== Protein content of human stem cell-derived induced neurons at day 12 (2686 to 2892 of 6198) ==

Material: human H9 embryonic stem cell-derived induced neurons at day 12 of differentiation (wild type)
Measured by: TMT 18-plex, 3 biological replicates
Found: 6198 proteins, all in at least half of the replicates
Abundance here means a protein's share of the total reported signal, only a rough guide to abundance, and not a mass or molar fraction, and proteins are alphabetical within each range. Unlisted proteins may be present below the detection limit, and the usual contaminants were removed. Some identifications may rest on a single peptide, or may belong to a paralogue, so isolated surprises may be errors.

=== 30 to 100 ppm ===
AAAS – Aladin
AARSD1 – Alanyl-tRNA editing protein Aarsd1
ABCF3 – ATP-binding cassette sub-family F member 3
ACOT2 – Acyl-coenzyme A thioesterase 2, mitochondrial
ACSS2 – Acetyl-coenzyme A synthetase, cytoplasmic
ADGRL2 – Adhesion G protein-coupled receptor L2
ADK – Adenosine kinase
AK1 – Adenylate kinase isoenzyme 1
AKT1 – RAC-alpha serine/threonine-protein kinase
ALAD – Delta-aminolevulinic acid dehydratase
ALCAM – CD166 antigen
ANKLE2 – Ankyrin repeat and LEM domain-containing protein 2
APOOL – MICOS complex subunit MIC27
ARF4 – ADP-ribosylation factor 4
ARFGAP1 – ADP-ribosylation factor GTPase-activating protein 1
ARL3 – ADP-ribosylation factor-like protein 3
ASCC1 – Activating signal cointegrator 1 complex subunit 1
ATF2 – Cyclic AMP-dependent transcription factor ATF-2
ATG4B – Cysteine protease ATG4B
ATM – Serine-protein kinase ATM
ATP6AP1 – V-type proton ATPase subunit S1
ATP6V0D1 – V-type proton ATPase subunit d 1
AUP1 – Lipid droplet-regulating VLDL assembly factor AUP1
BAZ2A – Bromodomain adjacent to zinc finger domain protein 2A
BCL9 – B-cell CLL/lymphoma 9 protein
BIRC2 – Baculoviral IAP repeat-containing protein 2
BIRC6 – Dual E2 ubiquitin-conjugating enzyme/E3 ubiquitin-protein ligase BIRC6
BRD8 – Bromodomain-containing protein 8
BRD9 – Bromodomain-containing protein 9
BTBD17 – BTB/POZ domain-containing protein 17
C2CD5 – C2 domain-containing protein 5
CACTIN – Splicing factor Cactin
CAMK2B – Calcium/calmodulin-dependent protein kinase type II subunit beta
CAMK2G – Calcium/calmodulin-dependent protein kinase type II subunit gamma
CCDC88C – Protein Daple
CD276 – CD276 antigen
CDC73 – Parafibromin
CENPV – Centromere protein V
CEP170B – Centrosomal protein of 170 kDa protein B
CFDP1 – Craniofacial development protein 1
CHD8 – Chromodomain-helicase-DNA-binding protein 8
CIC – I3L2J0_HUMAN Protein capicua homolog
CLEC16A – Protein CLEC16A
COG8 – Conserved oligomeric Golgi complex subunit 8
CTH – Cystathionine gamma-lyase
CTNND2 – Catenin delta-2
CWC27 – Spliceosome-associated protein CWC27 homolog
DAAM1 – Disheveled-associated activator of morphogenesis 1
DCLK2 – Serine/threonine-protein kinase DCLK2
DDI2 – Protein DDI1 homolog 2
DDX24 – ATP-dependent RNA helicase DDX24
DLG5 – Disks large homolog 5
DLL3 – Delta-like protein 3
DOP1B – Protein DOP1B
DVL3 – Segment polarity protein dishevelled homolog DVL-3
ECI2 – Enoyl-CoA delta isomerase 2
EFNA5 – Ephrin-A5
EIF1AD – Probable RNA-binding protein EIF1AD
EIF3K – Eukaryotic translation initiation factor 3 subunit K
ELOB – Elongin-B
EPN1 – Epsin-1
ERCC2 – General transcription and DNA repair factor IIH helicase subunit XPD
ERCC4 – DNA repair endonuclease XPF
ETF1 – Eukaryotic peptide chain release factor subunit 1
FAM107B – Protein FAM107B
FAM118B – Protein FAM118B
FAM120A – Constitutive coactivator of PPAR-gamma-like protein 1
FAM210A – Protein FAM210A
FAM234B – Protein FAM234B
FECH – Ferrochelatase, mitochondrial
FKBP9 – Peptidyl-prolyl cis-trans isomerase FKBP9
FNTA – Protein farnesyltransferase/geranylgeranyltransferase type-1 subunit alpha
FOCAD – Focadhesin
FRYL – Protein furry homolog-like
FTH1 – Ferritin heavy chain
GABPB1 – GA-binding protein subunit beta-1
GALNT2 – Polypeptide N-acetylgalactosaminyltransferase 2
GBA1 – Lysosomal acid glucosylceramidase
GDE1 – Glycerophosphodiester phosphodiesterase 1
GGPS1 – Geranylgeranyl pyrophosphate synthase
GLB1 – Beta-galactosidase
GLE1 – mRNA export factor GLE1
GMDS – GDP-mannose 4,6 dehydratase
GOLGA5 – Golgin subfamily A member 5
GRB2 – Growth factor receptor-bound protein 2
GSK3B – Glycogen synthase kinase-3 beta
HEBP2 – Heme-binding protein 2
HNRNPF – Heterogeneous nuclear ribonucleoprotein F
HPRT1 – Hypoxanthine-guanine phosphoribosyltransferase
HSD17B11 – Estradiol 17-beta-dehydrogenase 11
HSDL1 – Inactive hydroxysteroid dehydrogenase-like protein 1
IFT140 – Intraflagellar transport protein 140 homolog
IKBIP – Inhibitor of nuclear factor kappa-B kinase-interacting protein
INTS2 – Integrator complex subunit 2
ISYNA1 – Inositol-3-phosphate synthase 1
KATNAL1 – Katanin p60 ATPase-containing subunit A-like 1
KIAA1217 – Sickle tail protein homolog
KIF13A – Kinesin-like protein KIF13A
KIF21B – Kinesin-like protein KIF21B
LDB1 – LIM domain-binding protein 1
MARK3 – MAP/microtubule affinity-regulating kinase 3
MARS1 – Methionine--tRNA ligase, cytoplasmic
METTL16 – RNA N(6)-adenosine-methyltransferase METTL16
MFGE8 – Lactadherin
MICALL1 – MICAL-like protein 1
MON2 – Protein MON2 homolog
MSMO1 – Methylsterol monooxygenase 1
MT-ND1 – NADH-ubiquinone oxidoreductase chain 1
MTG1 – Mitochondrial ribosome-associated GTPase 1
MTIF3 – Translation initiation factor IF-3, mitochondrial
NAGK – N-acetyl-D-glucosamine kinase
NCK1 – SH2/SH3 adapter protein NCK1
NCOA1 – Nuclear receptor coactivator 1
NCOA2 – Nuclear receptor coactivator 2
NCSTN – Nicastrin
NDC80 – Kinetochore protein NDC80 homolog
NDRG1 – Protein NDRG1
NDUFAF2 – NADH dehydrogenase [ubiquinone] 1 alpha subcomplex assembly factor 2
NECTIN2 – Nectin-2
NELFCD – Negative elongation factor C/D
NEMF – Ribosome quality control complex subunit NEMF
NFU1 – NFU1 iron-sulfur cluster scaffold homolog, mitochondrial
NRDE2 – Nuclear exosome regulator NRDE2
NRM – Nurim
ODC1 – Ornithine decarboxylase
P2RX3 – P2X purinoceptor 3
PCBP4 – Poly(rC)-binding protein 4
PCMTD2 – Protein-L-isoaspartate O-methyltransferase domain-containing protein 2
PDCD10 – Programmed cell death protein 10
PDE12 – 2',5'-phosphodiesterase 12
PFDN2 – Prefoldin subunit 2
PFDN5 – Prefoldin subunit 5
PGRMC1 – Membrane-associated progesterone receptor component 1
PI4K2A – Phosphatidylinositol 4-kinase type 2-alpha
PIK3CA – Phosphatidylinositol 4,5-bisphosphate 3-kinase catalytic subunit alpha isoform
PIP4K2C – Phosphatidylinositol 5-phosphate 4-kinase type-2 gamma
PKN1 – Serine/threonine-protein kinase N1
PLOD2 – Procollagen-lysine,2-oxoglutarate 5-dioxygenase 2
PPFIA3 – Liprin-alpha-3
PPID – Peptidyl-prolyl cis-trans isomerase D
PPM1E – Protein phosphatase 1E
PPP2R5E – Serine/threonine-protein phosphatase 2A 56 kDa regulatory subunit epsilon isoform
PPP3CB – Serine/threonine-protein phosphatase 2B catalytic subunit beta isoform
PRCC – Proline-rich protein PRCC
PRPH – Peripherin
PRUNE2 – Protein prune homolog 2
PSMF1 – Proteasome inhibitor PI31 subunit
PTPN9 – Tyrosine-protein phosphatase non-receptor type 9
QSER1 – Glutamine and serine-rich protein 1
RAB34 – Ras-related protein Rab-34
RAB3D – Ras-related protein Rab-3D
RAE1 – mRNA export factor RAE1
RBFOX2 – RNA binding protein fox-1 homolog 2
REEP1 – Receptor expression-enhancing protein 1
REEP3 – Receptor expression-enhancing protein 3
RIMOC1 – RAB7A-interacting MON1-CCZ1 complex subunit 1
RPA1 – Replication protein A 70 kDa DNA-binding subunit
S100A11 – Protein S100-A11
SCAPER – S phase cyclin A-associated protein in the endoplasmic reticulum
SCD – Stearoyl-CoA desaturase
SCLY – Selenocysteine lyase
SDHB – Succinate dehydrogenase [ubiquinone] iron-sulfur subunit, mitochondrial
SEC23B – Protein transport protein Sec23B
SEC24C – Protein transport protein Sec24C
SLC1A5 – Neutral amino acid transporter B(0)
SLC30A1 – Proton-coupled zinc antiporter SLC30A1
SNX27 – Sorting nexin-27
SNX6 – Sorting nexin-6
SPARC – SPARC
SPTBN4 – Spectrin beta chain, non-erythrocytic 4
SPTLC2 – Serine palmitoyltransferase 2
SRSF3 – Serine/arginine-rich splicing factor 3
STK39 – STE20/SPS1-related proline-alanine-rich protein kinase
SUN2 – SUN domain-containing protein 2
SUPV3L1 – ATP-dependent RNA helicase SUPV3L1, mitochondrial
TAF4 – Transcription initiation factor TFIID subunit 4
TATDN1 – Deoxyribonuclease TATDN1
TBRG4 – FAST kinase domain-containing protein 4
TCF20 – Transcription factor 20
TFG – Protein TFG
TGFB1 – Transforming growth factor beta-1 proprotein
THOC6 – THO complex subunit 6
TMOD3 – Tropomodulin-3
TOLLIP – Toll-interacting protein
TOR1AIP2 – Torsin-1A-interacting protein 2
TRAF6 – TNF receptor-associated factor 6
TRAPPC9 – Trafficking protein particle complex subunit 9
TRIM24 – Transcription intermediary factor 1-alpha
TSPYL1 – Testis-specific Y-encoded-like protein 1
TTC17 – Tetratricopeptide repeat protein 17
UBAP2 – Ubiquitin-associated protein 2
UBE2N – Ubiquitin-conjugating enzyme E2 N
UHRF1 – E3 ubiquitin-protein ligase UHRF1
UNC5C – Netrin receptor UNC5C
UQCRQ – Cytochrome b-c1 complex subunit 8
USP13 – Ubiquitin carboxyl-terminal hydrolase 13
USP42 – Ubiquitin carboxyl-terminal hydrolase 42
VAV3 – Guanine nucleotide exchange factor VAV3
VMP1 – Vacuole membrane protein 1
VPS35L – VPS35 endosomal protein-sorting factor-like
WARS2 – Tryptophan--tRNA ligase, mitochondrial
WDR11 – WD repeat-containing protein 11
WNK3 – Serine/threonine-protein kinase WNK3
ZFYVE19 – Abscission/NoCut checkpoint regulator
ZMAT2 – Zinc finger matrin-type protein 2
ZMYM3 – Zinc finger MYM-type protein 3
ZNF608 – Zinc finger protein 608